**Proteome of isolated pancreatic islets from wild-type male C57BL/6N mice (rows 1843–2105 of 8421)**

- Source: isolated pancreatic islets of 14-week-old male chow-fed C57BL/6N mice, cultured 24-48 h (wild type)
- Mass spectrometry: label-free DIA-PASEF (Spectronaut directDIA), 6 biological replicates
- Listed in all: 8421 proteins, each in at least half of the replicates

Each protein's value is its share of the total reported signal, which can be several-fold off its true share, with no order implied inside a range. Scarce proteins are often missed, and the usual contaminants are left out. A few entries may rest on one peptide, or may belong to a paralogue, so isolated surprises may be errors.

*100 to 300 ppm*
ATP-binding cassette sub-family C member 9 (Abcc9); Proteasomal ubiquitin receptor ADRM1 (Adrm1); Apoptosis-inducing factor 1, mitochondrial (Aifm1); AP-3 complex subunit mu-1 (Ap3m1); Protein BRICK1 (Brk1); Calcium-regulated heat stable protein 1 (Carhsp1); CD99 antigen (Cd99); Cofilin-2 (Cfl2); Cartilage oligomeric matrix protein (Comp); 7-dehydrocholesterol reductase (Dhcr7); Diablo IAP-binding mitochondrial protein (Diablo); Eukaryotic translation initiation factor 4 gamma 3 (Eif4g3); Eukaryotic translation initiation factor 5 (Eif5); Endoplasmic reticulum-Golgi intermediate compartment protein 3 (Ergic3); FAS-associated factor 1 (Faf1); Extracellular serine/threonine protein kinase FAM20C (Fam20c); FUN14 domain-containing protein 2 (Fundc2); RNA-binding protein FXR1 (Fxr1); Guanine nucleotide-binding protein-like 1 (Gnl1); Golgin subfamily A member 7 (Golga7); GRAM domain-containing protein 2B (Gramd2b); Growth factor receptor-bound protein 2 (Grb2); GRIP1-associated protein 1 (Gripap1); Protein Hook homolog 3 (Hook3); Estradiol 17-beta-dehydrogenase 11 (Hsd17b11); Isoamyl acetate-hydrolyzing esterase 1 homolog (Iah1); Melanoma-associated antigen D1 (Maged1); MOB kinase activator 1B (Mob1b/Mob1a); Mitochondrial pyruvate carrier 2 (Mpc2).
Serine/threonine-protein kinase mTOR (Mtor); H/ACA ribonucleoprotein complex subunit 2 (Nhp2); NIF3-like protein 1 (Nif3l1); Omega-amidase NIT2 (Nit2); Nardilysin (Nrdc); Alpha-parvin (Parva); PRKCA-binding protein (Pick1); Phosphatidylinositol 5-phosphate 4-kinase type-2 gamma (Pip4k2c); Lysosomal phospholipase A and acyltransferase (Pla2g15); Protein phosphatase 1 regulatory subunit 7 (Ppp1r7); Serine/threonine-protein phosphatase 2A 56 kDa regulatory subunit alpha isoform (Ppp2r5a); Protein prune homolog 2 (Prune2); Glutaminyl-peptide cyclotransferase-like protein (Qpctl); RNA-binding protein 3 (Rbm3); 2-iminobutanoate/2-iminopropanoate deaminase (Rida); Selenoprotein K (Selenok); NAD-dependent protein deacetylase sirtuin-2 (Sirt2); Structural maintenance of chromosomes protein 1A (Smc1a); Small integral membrane protein 20 (Smim20); ATP-dependent RNA helicase SUPV3L1, mitochondrial (Supv3l1); Protein kish-A (Tmem167a); TP53-binding protein 1 (Tp53bp1); Translocating chain-associated membrane protein 1 (Tram1); Ufm1-specific protease 2 (Ufsp2); Ubiquitin carboxyl-terminal hydrolase 14 (Usp14); Vacuolar protein sorting-associated protein 26A (Vps26a); Vacuolar protein sorting-associated protein 4B (Vps4b); X-ray repair cross-complementing protein 5 (Xrcc5).

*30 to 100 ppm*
ATP-binding cassette sub-family F member 1 (Abcf1); ATP-binding cassette sub-family F member 2 (Abcf2); Acyl-CoA-binding domain-containing protein 5 (Acbd5); Acyl-coenzyme A thioesterase 2, mitochondrial (Acot2); Long-chain-fatty-acid--CoA ligase 4 (Acsl4); Disintegrin and metalloproteinase domain-containing protein 15 (Adam15); ADP-ribosylhydrolase ARH3 (Adprs); Afadin (Afdn); Acylglycerol kinase, mitochondrial (Agk); Amphiphysin (Amph); Annexin A2 (Anxa2); DNA repair nuclease/redox regulator APEX1 (Apex1); DCC-interacting protein 13-alpha (Appl1).
ADP-ribosylation factor GTPase-activating protein 2 (Arfgap2); Rho guanine nucleotide exchange factor 16 (Arhgef16); Actin-related protein 2/3 complex subunit 5 (Arpc5); Splicing regulator ARVCF (Arvcf); Argininosuccinate synthase (Ass1); ATPase family AAA domain-containing protein 3A (Atad3a); Atlastin-2 (Atl2); Sodium/potassium-transporting ATPase subunit beta-2 (Atp1b2); V-type proton ATPase subunit S1 (Atp6ap1); Late secretory pathway protein AVL9 homolog (Avl9); Tyrosine-protein kinase BAZ1B (Baz1b); BolA-like protein 1 (Bola1); BRO1 domain-containing protein BROX (Brox).
BSD domain-containing protein 1 (Bsdc1); Phospholipid transfer protein C2CD2L (C2cd2l); Complement component C8 beta chain (C8b); Coiled-coil domain-containing protein 134 (Ccdc134); OX-2 membrane glycoprotein (Cd200); Serine/threonine-protein kinase MRCK beta (Cdc42bpb); Cell division control protein 45 homolog (Cdc45); Cell division cycle 5-like protein (Cdc5l); Chitinase domain-containing protein 1 (Chid1); Collectrin (Cltrn); Carboxymethylenebutenolidase homolog (Cmbl); COX assembly mitochondrial protein homolog (Cmc1); CCR4-NOT transcription complex subunit 1 (Cnot1).
Contactin-1 (Cntn1); Cordon-bleu protein-like 1 (Cobll1); Cytochrome c oxidase subunit 6A1, mitochondrial (Cox6a1); Cyclic AMP-responsive element-binding protein 1 (Creb1); DDB1- and CUL4-associated factor 10 (Dcaf10); Dynactin subunit 3 (Dctn3); Protein DDI1 homolog 2 (Ddi2); ATP-dependent RNA helicase DDX19A (Ddx19a); ATP-dependent RNA helicase DDX42 (Ddx42); Probable ATP-dependent RNA helicase DDX46 (Ddx46); Protein diaphanous homolog 1 (Diaph1); Disks large homolog 1 (Dlg1); ATP synthase subunit s, mitochondrial (Dmac2l).
Dynein axonemal heavy chain 17 (Dnah17); DnaJ homolog subfamily B member 1 (Dnajb1); DnaJ homolog subfamily C member 10 (Dnajc10); Mitochondrial import inner membrane translocase subunit TIM14 (Dnajc19); DnaJ homolog subfamily C member 9 (Dnajc9); Enoyl-CoA delta isomerase 3, peroxisomal (Eci3); Elongator complex protein 3 (Elp3); ER membrane protein complex subunit 4 (Emc4); Emerin (Emd); Enolase-phosphatase E1 (Enoph1); Autotaxin (Enpp2); Epithelial splicing regulatory protein 1 (Esrp1); Persulfide dioxygenase ETHE1, mitochondrial (Ethe1).
Junctional adhesion molecule A (F11r); Protein FAM107B (Fam107b); F-box only protein 7 (Fbxo7); Peptidyl-prolyl cis-trans isomerase FKBP1B (Fkbp1b); Peptidyl-prolyl cis-trans isomerase FKBP5 (Fkbp5); Peptidyl-prolyl cis-trans isomerase FKBP8 (Fkbp8); Fragile X messenger ribonucleoprotein 1 (Fmr1); Gamma-aminobutyric acid receptor-associated protein-like 1 (Gabarapl1); 1,4-alpha-glucan-branching enzyme (Gbe1); Glutaryl-CoA dehydrogenase, mitochondrial (Gcdh); ARF GTPase-activating protein GIT1 (Git1); Glutaredoxin-2, mitochondrial (Glrx2); Golgin subfamily A member 3 (Golga3).
Golgi SNAP receptor complex member 1 (Gosr1); Glutamate receptor-interacting protein 1 (Grip1); Histone H3.2 (H3c2); Host cell factor 1 (Hcfc1); Hemicentin-2 (Hmcn2); Hydroxymethylglutaryl-CoA lyase, mitochondrial (Hmgcl); Hydroxysteroid dehydrogenase-like protein 2 (Hsdl2); Huntingtin (Htt); Cation-independent mannose-6-phosphate receptor (Igf2r); Inosine-5'-monophosphate dehydrogenase 2 (Impdh2); Dynein regulatory complex protein 9 (Iqcg); Interferon regulatory factor 2-binding protein 1 (Irf2bp1); Inositol-3-phosphate synthase 1 (Isyna1).
Integrin alpha-3 (Itga3); Kinesin light chain 4 (Klc4); Keratin, type I cytoskeletal 19 (Krt19); Kinectin (Ktn1); Endoribonuclease LACTB2 (Lactb2); Ragulator complex protein LAMTOR5 (Lamtor5); L-lactate dehydrogenase A chain (Ldha); Protein-lysine 6-oxidase (Lox); Leucine-rich repeat and calponin homology domain-containing protein 1 (Lrch1); U6 snRNA-associated Sm-like protein LSm4 (Lsm4); Cation-dependent mannose-6-phosphate receptor (M6pr); Microtubule-actin cross-linking factor 1, isoforms 1/2/3/4 (Macf1); Dual specificity mitogen-activated protein kinase kinase 2 (Map2k2).
S-adenosylmethionine synthase isoform type-1 (Mat1a); Acyl-coenzyme A thioesterase MBLAC2 (Mblac2); DNA replication licensing factor MCM2 (Mcm2); Protein MEMO1 (Memo1); Beta-1,4-mannosyl-glycoprotein 4-beta-N-acetylglucosaminyltransferase (Mgat3); Large ribosomal subunit protein mL37 (Mrpl37); Myocardin-related transcription factor B (Mrtfb); Moesin (Msn); Metastasis-associated protein MTA2 (Mta2); Microsomal triglyceride transfer protein large subunit (Mttp); Unconventional myosin-Ib (Myo1b); SH2/SH3 adapter protein Nck1 (Nck1); Protein arginine methyltransferase NDUFAF7, mitochondrial (Ndufaf7).
Ubiquitin-like protein NEDD8 (Nedd8); NHL repeat-containing protein 2 (Nhlrc2); Protein Niban 2 (Niban2); Nischarin (Nisch); N-myc-interactor (Nmi); RNA cytosine C(5)-methyltransferase NSUN2 (Nsun2); Nuclear pore complex protein Nup155 (Nup155); Nuclear pore complex protein Nup160 (Nup160); Nuclear pore complex protein Nup214 (Nup214); Nucleoporin NUP35 (Nup35); Nuclear pore glycoprotein p62 (Nup62); Inositol polyphosphate 5-phosphatase OCRL (Ocrl); UDP-N-acetylglucosamine--peptide N-acetylglucosaminyltransferase 110 kDa subunit (Ogt).
Osteoclast-stimulating factor 1 (Ostf1); Phosphofurin acidic cluster sorting protein 1 (Pacs1); Mitochondrial import inner membrane translocase subunit TIM16 (Pam16); Partitioning defective 3 homolog (Pard3); PRKC apoptosis WT1 regulator protein (Pawr); Protein PBDC1 (Pbdc1); Protocadherin-12 (Pcdh12); cGMP-inhibited 3',5'-cyclic phosphodiesterase 3B (Pde3b); Pyruvate dehydrogenase protein X component, mitochondrial (Pdhx); [Pyruvate dehydrogenase (acetyl-transferring)] kinase isozyme 1, mitochondrial (Pdk1); [Pyruvate dehydrogenase (acetyl-transferring)] kinase isozyme 3, mitochondrial (Pdk3); Sister chromatid cohesion protein PDS5 homolog B (Pds5b); Serine/threonine-protein phosphatase PGAM5, mitochondrial (Pgam5).
Pleckstrin homology domain-containing family A member 6 (Plekha6); Purine nucleoside phosphorylase (Pnp); Serine/threonine-protein phosphatase 2A 56 kDa regulatory subunit epsilon isoform (Ppp2r5e); Serine/threonine-protein phosphatase 4 catalytic subunit (Ppp4c); 5'-AMP-activated protein kinase catalytic subunit alpha-1 (Prkaa1); DNA-dependent protein kinase catalytic subunit (Prkdc); 26S proteasome non-ATPase regulatory subunit 9 (Psmd9); Small membrane A-kinase anchor protein (Q9CPS8); Ras-related protein Rab-24 (Rab24); Rab-like protein 6 (Rabl6); RNA-binding protein Raly (Raly); Histone-binding protein RBBP7 (Rbbp7); Serine hydrolase RBBP9 (Rbbp9).
RNA-binding protein 12 (Rbm12); Splicing factor 45 (Rbm17); E3 ubiquitin ligase Rnf121 (Rnf121); E3 ubiquitin-protein ligase RNF126 (Rnf126); Large ribosomal subunit protein eL42 (Rpl36a); Small ribosomal subunit protein uS8 (Rps15a); Ras suppressor protein 1 (Rsu1); Secretory carrier-associated membrane protein 5 (Scamp5); Lysosome membrane protein 2 (Scarb2); Succinate dehydrogenase [ubiquinone] cytochrome b small subunit, mitochondrial (Sdhd); Seizure 6-like protein (Sez6l); Seizure 6-like protein 2 (Sez6l2); Splicing factor 3A subunit 2 (Sf3a2).
Splicing factor 3B subunit 4 (Sf3b4); Splicing factor 3B subunit 5 (Sf3b5); SH3 domain-binding glutamic acid-rich-like protein 3 (Sh3bgrl3); Endophilin-B1 (Sh3glb1); NAD-dependent protein deacylase sirtuin-5, mitochondrial (Sirt5); Monocarboxylate transporter 10 (Slc16a10); SWI/SNF-related matrix-associated actin-dependent regulator of chromatin subfamily A member 4 (Smarca4); SWI/SNF-related matrix-associated actin-dependent regulator of chromatin subfamily A member 5 (Smarca5); Structural maintenance of chromosomes protein 3 (Smc3); Sphingomyelin phosphodiesterase 2 (Smpd2); Synaptosomal-associated protein 29 (Snap29); Secreted phosphoprotein 24 (Spp2); SPRY domain-containing protein 7 (Spryd7).
Syntaxin-8 (Stx8); Syntaxin-binding protein 2 (Stxbp2); Synaptopodin (Synpo); Tapasin-related protein (Tapbpl); Tubulin-specific chaperone D (Tbcd); Thiamine-triphosphatase (Thtpa); Mitochondrial import inner membrane translocase subunit Tim9 (Timm9); Transmembrane 9 superfamily member 1 (Tm9sf1); Transmembrane protein 102 (Tmem102); Transmembrane protein 263 (Tmem263); Transmembrane protein 69 (Tmem69); Transmembrane protein 87A (Tmem87a); Tropomodulin-2 (Tmod2).
Tropomyosin alpha-1 chain (Tpm1); TSC22 domain family protein 1 (Tsc22d1); Pre-rRNA-processing protein TSR2 homolog (Tsr2); Splicing factor U2AF 35 kDa subunit (U2af1); (E3-independent) E2 ubiquitin-conjugating enzyme UBE2O (Ube2o); Urocortin-3 (Ucn3); Vacuolar ATPase assembly protein VMA22 (Vma22); Vacuolar protein sorting-associated protein 37B (Vps37b); Vacuolar protein sorting-associated protein 45 (Vps45); Protein Wnt-11 (Wnt11); Exportin-7 (Xpo7).